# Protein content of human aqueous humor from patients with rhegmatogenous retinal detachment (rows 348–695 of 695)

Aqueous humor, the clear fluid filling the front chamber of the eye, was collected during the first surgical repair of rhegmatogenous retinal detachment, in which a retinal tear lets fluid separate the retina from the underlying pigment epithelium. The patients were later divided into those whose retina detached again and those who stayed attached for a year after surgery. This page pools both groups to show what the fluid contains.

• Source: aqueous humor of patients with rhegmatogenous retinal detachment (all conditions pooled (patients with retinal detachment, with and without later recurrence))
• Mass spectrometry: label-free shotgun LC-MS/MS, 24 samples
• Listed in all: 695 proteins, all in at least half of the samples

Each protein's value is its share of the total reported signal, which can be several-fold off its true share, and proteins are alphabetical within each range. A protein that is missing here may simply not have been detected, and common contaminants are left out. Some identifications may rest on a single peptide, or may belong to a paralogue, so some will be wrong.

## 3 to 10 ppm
gene	protein_name
ABCA4	Retinal-specific phospholipid-transporting ATPase ABCA4
ABCC4	ATP-binding cassette sub-family C member 4
ACTA1	Actin, alpha skeletal muscle
AGA	N(4)-(beta-N-acetylglucosaminyl)-L-asparaginase
APCS	Serum amyloid P-component
ARHGAP10	Rho GTPase-activating protein 10
B4GALT1	Beta-1,4-galactosyltransferase 1
C1QA	Complement C1q subcomponent subunit A
CA1	Carbonic anhydrase 1
CA3	Carbonic anhydrase 3
CADM2	Cell adhesion molecule 2
CCN2	CCN family member 2
CD5L	CD5 antigen-like
CDH5	Cadherin-5
CDH6	Cadherin-6
CFL1	Cofilin-1
CKB	Creatine kinase B-type
CLSTN3	Calsyntenin-3
COL1A2	Collagen alpha-2(I) chain
COL6A3	Collagen alpha-3(VI) chain
COL9A1	Collagen alpha-1(IX) chain
COL9A3	Collagen alpha-3(IX) chain
CPQ	Carboxypeptidase Q
CRYGD	Gamma-crystallin D
CSF1R	Macrophage colony-stimulating factor 1 receptor
CYTL1	Cytokine-like protein 1
DNASE2	Deoxyribonuclease-2-alpha
ECRG4	Augurin
EDEM2	ER degradation-enhancing alpha-mannosidase-like protein 2
EPDR1	Mammalian ependymin-related protein 1
F10	Coagulation factor X
F9	Coagulation factor IX
FABP5	Fatty acid-binding protein 5
FGFR1	Fibroblast growth factor receptor 1
FMN2	Formin-2
FMOD	Fibromodulin
FRMPD1	FERM and PDZ domain-containing protein 1
FTH1	Ferritin heavy chain
GAS6	Growth arrest-specific protein 6
GNGT1	Guanine nucleotide-binding protein G(T) subunit gamma-T1
GPI	Glucose-6-phosphate isomerase
GPNMB	Transmembrane glycoprotein NMB
GPR153	Probable G-protein coupled receptor 153
GPR37	Prosaposin receptor GPR37
GUSB	Beta-glucuronidase
H2AC20	Histone H2A type 2-C
H2BC21	Histone H2B type 2-E
H4C1	Histone H4
HAMP	Hepcidin
HBD	Hemoglobin subunit delta
HGFAC	Hepatocyte growth factor activator serine protease
HSPA13	Heat shock 70 kDa protein 13
HSPA5	Endoplasmic reticulum chaperone BiP
HSPB1	Heat shock protein beta-1
IGFBP3	Insulin-like growth factor-binding protein 3
IGHV1-18	Immunoglobulin heavy variable 1-18
IGHV1-69	Immunoglobulin heavy variable 1-69
IGHV3-38	Probable non-functional immunoglobulin heavy variable 3-38
IGHV3-43	Immunoglobulin heavy variable 3-43
IGHV4-28	Immunoglobulin heavy variable 4-28
IGHV5-10-1	Immunoglobulin heavy variable 5-10-1
IGKV1-39	Immunoglobulin kappa variable 1-39
IGKV1-9	Immunoglobulin kappa variable 1-9
IGKV2-29	Immunoglobulin kappa variable 2-29
IGLV2-23	Immunoglobulin lambda variable 2-23
IL6ST	Interleukin-6 receptor subunit beta
ITIH3	Inter-alpha-trypsin inhibitor heavy chain H3
LDHA	L-lactate dehydrogenase A chain
LTF	Lactotransferrin
LYNX1	Ly-6/neurotoxin-like protein 1
MDH1	Malate dehydrogenase, cytoplasmic
MEGF10	Multiple epidermal growth factor-like domains protein 10
MFAP2	Microfibrillar-associated protein 2
MGP	Matrix Gla protein
MSN	Moesin
MST1	Hepatocyte growth factor-like protein
NEU1	Sialidase-1
NID2	Nidogen-2
NTM	Neurotrimin
OGN	Mimecan
OLFM1	Noelin
OLFML3	Olfactomedin-like protein 3
OMD	Osteomodulin
OMG	Oligodendrocyte-myelin glycoprotein
PAK6	Serine/threonine-protein kinase PAK 6
PAM	Peptidyl-glycine alpha-amidating monooxygenase
PCSK2	Neuroendocrine convertase 2
PI16	Peptidase inhibitor 16
PLXNB2	Plexin-B2
PPT1	Palmitoyl-protein thioesterase 1
PRG4	Proteoglycan 4
PRKCSH	Glucosidase 2 subunit beta
PRSS35	Inactive serine protease 35
PTN	Pleiotrophin
PTPRS	Receptor-type tyrosine-protein phosphatase S
RARRES1	Retinoic acid receptor responder protein 1
RBP1	Retinol-binding protein 1
S100A4	Protein S100-A4
S100A9	Protein S100-A9
SCUBE1	Signal peptide, CUB and EGF-like domain-containing protein 1
SELL	L-selectin
SEMA3A	Semaphorin-3A
SEMA3F	Semaphorin-3F
SFN	14-3-3 protein sigma
SFRP2	Secreted frizzled-related protein 2
SIAE	Sialate O-acetylesterase
SLPI	Antileukoproteinase
SPINK4	Serine protease inhibitor Kazal-type 4
ST13	Hsc70-interacting protein
SULF2	Extracellular sulfatase Sulf-2
TGFB2	Transforming growth factor beta-2 proprotein
TIMP3	Metalloproteinase inhibitor 3
TMSB4X	Thymosin beta-4
TRH	Pro-thyrotropin-releasing hormone
TUBA1A	Tubulin alpha-1A chain
TWSG1	Twisted gastrulation protein homolog 1
TXN	Thioredoxin
TYRP1	5,6-dihydroxyindole-2-carboxylic acid oxidase

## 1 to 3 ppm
gene	description
ABCC2	ATP-binding cassette sub-family C member 2
ADAMTS1	A disintegrin and metalloproteinase with thrombospondin motifs 1
AFF3	AF4/FMR2 family member 3
AKR1B1	Aldo-keto reductase family 1 member B1
APOB	Apolipoprotein B-100
APOC2	Apolipoprotein C-II
BLVRB	Flavin reductase (NADPH)
C1QTNF3	Complement C1q tumor necrosis factor-related protein 3
C4BPA	C4b-binding protein alpha chain
CADM3	Cell adhesion molecule 3
CADM4	Cell adhesion molecule 4
CALR	Calreticulin
CARTPT	Cocaine- and amphetamine-regulated transcript protein
CAT	Catalase
CBR1	Carbonyl reductase [NADPH] 1
CD74	HLA class II histocompatibility antigen gamma chain
CDON	Cell adhesion molecule-related/down-regulated by oncogenes
CLSTN2	Calsyntenin-2
CNDP1	Beta-Ala-His dipeptidase
CNMD	Leukocyte cell-derived chemotaxin 1
COL2A1	Collagen alpha-1(II) chain
CREG1	Protein CREG1
CRYBA1	Beta-crystallin A3
CRYBB1	Beta-crystallin B1
CSF1	Macrophage colony-stimulating factor 1
CST6	Cystatin-M
CXCL16	C-X-C motif chemokine 16
DEFA1	Neutrophil defensin 1
DEFB1	Beta-defensin 1
DPP7	Dipeptidyl peptidase 2
DPYSL2	Dihydropyrimidinase-related protein 2
DSP	Desmoplakin
EEF1A1	Elongation factor 1-alpha 1
EFNA1	Ephrin-A1
EMILIN1	EMILIN-1
F13A1	Coagulation factor XIII A chain
F13B	Coagulation factor XIII B chain
FSCN1	Fascin
FSTL4	Follistatin-related protein 4
FTL	Ferritin light chain
FXYD6	FXYD domain-containing ion transport regulator 6
GALNTL6	Polypeptide N-acetylgalactosaminyltransferase-like 6
GDI2	Rab GDP dissociation inhibitor beta
GGH	Gamma-glutamyl hydrolase
GM2A	Ganglioside GM2 activator
GNAT1	Guanine nucleotide-binding protein G(t) subunit alpha-1
GNPTG	N-acetylglucosamine-1-phosphotransferase subunit gamma
GOLIM4	Golgi integral membrane protein 4
GOLM1	Golgi membrane protein 1
GRIA4	Glutamate receptor 4
GUK1	Guanylate kinase
H3-3A	Histone H3.3
HBG1	Hemoglobin subunit gamma-1
HEXA	Beta-hexosaminidase subunit alpha
HEXB	Beta-hexosaminidase subunit beta
HLA-B	HLA class I histocompatibility antigen, B alpha chain
HSP90B1	Endoplasmin
HSPA1B	Heat shock 70 kDa protein 1B
HYOU1	Hypoxia up-regulated protein 1
ICOSLG	ICOS ligand
IDS	Iduronate 2-sulfatase
IGHV1-24	Immunoglobulin heavy variable 1-24
IGHV1-46	Immunoglobulin heavy variable 1-46
IGHV2-5	Immunoglobulin heavy variable 2-5
IGHV4-4	Immunoglobulin heavy variable 4-4
IGKV1-16	Immunoglobulin kappa variable 1-16
IGKV1D-16	Immunoglobulin kappa variable 1D-16
IGKV6D-21	Immunoglobulin kappa variable 6D-21
IGLV1-44	Immunoglobulin lambda variable 1-44
IGLV2-18	Immunoglobulin lambda variable 2-18
IGLV3-27	Immunoglobulin lambda variable 3-27
IGLV5-45	Immunoglobulin lambda variable 5-45
IGLV9-49	Immunoglobulin lambda variable 9-49
JCHAIN	Immunoglobulin J chain
KCNK18	Potassium channel subfamily K member 18
KLK11	Kallikrein-11
LAMP1	Lysosome-associated membrane glycoprotein 1
LCAT	Phosphatidylcholine-sterol acyltransferase
LCP1	Plastin-2
LECT2	Leukocyte cell-derived chemotaxin-2
LGALS1	Galectin-1
LGALS3	Galectin-3
LRP1	Prolow-density lipoprotein receptor-related protein 1
LRP2	Low-density lipoprotein receptor-related protein 2
LRTM1	Leucine-rich repeat and transmembrane domain-containing protein 1
LYVE1	Lymphatic vessel endothelial hyaluronic acid receptor 1
MAN1A1	Mannosyl-oligosaccharide 1,2-alpha-mannosidase IA
MUCL1	Mucin-like protein 1
NDST4	Bifunctional heparan sulfate N-deacetylase/N-sulfotransferase 4
NECTIN1	Nectin-1
NFASC	Neurofascin
NID1	Nidogen-1
NME2	Nucleoside diphosphate kinase B
OLFM2	Noelin-2
PARK7	Parkinson disease protein 7
PDIA3	Protein disulfide-isomerase A3
PIK3IP1	Phosphoinositide-3-kinase-interacting protein 1
PLBD2	Putative phospholipase B-like 2
PNPLA8	Calcium-independent phospholipase A2-gamma
PRAP1	Proline-rich acidic protein 1
PRDX5	Peroxiredoxin-5, mitochondrial
PRDX6	Peroxiredoxin-6
PROCR	Endothelial protein C receptor
PTK2B	Protein-tyrosine kinase 2-beta
PTPRZ1	Receptor-type tyrosine-protein phosphatase zeta
QPCT	Glutaminyl-peptide cyclotransferase
RAD51AP2	RAD51-associated protein 2
REG1A	Lithostathine-1-alpha
RNASE6	Ribonuclease K6
S100A8	Protein S100-A8
SAE1	SUMO-activating enzyme subunit 1
SELENBP1	Methanethiol oxidase
SEZ6L	Seizure 6-like protein
SEZ6L2	Seizure 6-like protein 2
SH3BGRL3	SH3 domain-binding glutamic acid-rich-like protein 3
SORT1	Sortilin
SPINT2	Kunitz-type protease inhibitor 2
SYNE2	Nesprin-2
TAS2R14	Taste receptor type 2 member 14
TCEANC	Transcription elongation factor A N-terminal and central domain-containing protein
THAP4	Peroxynitrite isomerase THAP4
TMED4	Transmembrane emp24 domain-containing protein 4
TNR	Tenascin-R
TPM3	Tropomyosin alpha-3 chain
TUBB	Tubulin beta chain
VCAM1	Vascular cell adhesion protein 1
VCAN	Versican core protein
VSIG4	V-set and immunoglobulin domain-containing protein 4
WFIKKN2	WAP, Kazal, immunoglobulin, Kunitz and NTR domain-containing protein 2
ZNF263	Zinc finger protein 263

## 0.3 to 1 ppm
symbol	description
ACP2	Lysosomal acid phosphatase
ACTR2	Actin-related protein 2
ADGRL1	Adhesion G protein-coupled receptor L1
AEBP1	Adipocyte enhancer-binding protein 1
AK1	Adenylate kinase isoenzyme 1
ANXA2	Annexin A2
APOF	Apolipoprotein F
APOL1	Apolipoprotein L1
ARSA	Arylsulfatase A
ATP1B2	Sodium/potassium-transporting ATPase subunit beta-2
ATP6AP2	Renin receptor
AXL	Tyrosine-protein kinase receptor UFO
BPGM	Bisphosphoglycerate mutase
CA11	Carbonic anhydrase-related protein 11
CDH12	Cadherin-12
CELSR2	Cadherin EGF LAG seven-pass G-type receptor 2
CFAP68	Cilia- and flagella-associated protein 68
CFHR3	Complement factor H-related protein 3
CLN5	Bis(monoacylglycero)phosphate synthase CLN5
COL1A1	Collagen alpha-1(I) chain
CORO1A	Coronin-1A
CPN1	Carboxypeptidase N catalytic chain
CPN2	Carboxypeptidase N subunit 2
CRABP1	Cellular retinoic acid-binding protein 1
CRYBA4	Beta-crystallin A4
CTSC	Dipeptidyl peptidase 1
CYCS	Cytochrome c
EGFLAM	Pikachurin
ESD	S-formylglutathione hydrolase
EZR	Ezrin
FBLN5	Fibulin-5
FBLN7	Fibulin-7
FBN2	Fibrillin-2
FSTL3	Follistatin-related protein 3
FUCA1	Tissue alpha-L-fucosidase
GALNT2	Polypeptide N-acetylgalactosaminyltransferase 2
GFAP	Glial fibrillary acidic protein
GOLM2	Protein GOLM2
GOT1	Aspartate aminotransferase, cytoplasmic
GRN	Progranulin
HINT1	Adenosine 5'-monophosphoramidase HINT1
HLA-C	HLA class I histocompatibility antigen, C alpha chain
HLA-DRA	HLA class II histocompatibility antigen, DR alpha chain
HLA-H	Putative HLA class I histocompatibility antigen, alpha chain H
HSP90AB1	Heat shock protein HSP 90-beta
IDH1	Isocitrate dehydrogenase [NADP] cytoplasmic
IGHG1	Immunoglobulin heavy constant gamma 1
IGHV1-45	Immunoglobulin heavy variable 1-45
IGHV2-70D	Immunoglobulin heavy variable 2-70D
IGKV6-21	Immunoglobulin kappa variable 6-21
IGLV3-19	Immunoglobulin lambda variable 3-19
IGLV4-69	Immunoglobulin lambda variable 4-69
KIAA0319L	Dyslexia-associated protein KIAA0319-like protein
LDHB	L-lactate dehydrogenase B chain
LEFTY1	Left-right determination factor 1
LRP8	Low-density lipoprotein receptor-related protein 8
MB	Myoglobin
MEGF8	Multiple epidermal growth factor-like domains protein 8
MGAT1	Alpha-1,3-mannosyl-glycoprotein 2-beta-N-acetylglucosaminyltransferase
NAGLU	Alpha-N-acetylglucosaminidase
NGFR	Tumor necrosis factor receptor superfamily member 16
NPY	Pro-neuropeptide Y
NQO1	NAD(P)H dehydrogenase [quinone] 1
NRP1	Neuropilin-1
PARP14	Protein mono-ADP-ribosyltransferase PARP14
PCP4	Calmodulin regulator protein PCP4
PLOD1	Procollagen-lysine,2-oxoglutarate 5-dioxygenase 1
PLXDC2	Plexin domain-containing protein 2
PPBP	Platelet basic protein
PROZ	Vitamin K-dependent protein Z
PVR	Poliovirus receptor
S100A6	Protein S100-A6
SBSPON	Somatomedin-B and thrombospondin type-1 domain-containing protein
SCGB1A1	Uteroglobin
SECTM1	Secreted and transmembrane protein 1
SELENOF	Selenoprotein F
SHBG	Sex hormone-binding globulin
SLC23A1	Solute carrier family 23 member 1
TALDO1	Transaldolase
THSD4	Thrombospondin type-1 domain-containing protein 4
TMEM132A	Transmembrane protein 132A
TMSB10	Thymosin beta-10
UCHL1	Ubiquitin carboxyl-terminal hydrolase isozyme L1
VSTM2A	V-set and transmembrane domain-containing protein 2A
VWA1	von Willebrand factor A domain-containing protein 1
XYLT1	Xylosyltransferase 1
YWHAZ	14-3-3 protein zeta/delta

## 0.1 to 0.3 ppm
gene	protein
CHI3L2	Chitinase-3-like protein 2
CRISP3	Cysteine-rich secretory protein 3
DDT	D-dopachrome decarboxylase
GPX1	Glutathione peroxidase 1
HMGN2	Non-histone chromosomal protein HMG-17
INF2	Inverted formin-2
ITGBL1	Integrin beta-like protein 1
LSR	Lipolysis-stimulated lipoprotein receptor
MMP3	Stromelysin-1
MSTN	Growth/differentiation factor 8
SDCBP	Syntenin-1
SST	Somatostatin
TPM4	Tropomyosin alpha-4 chain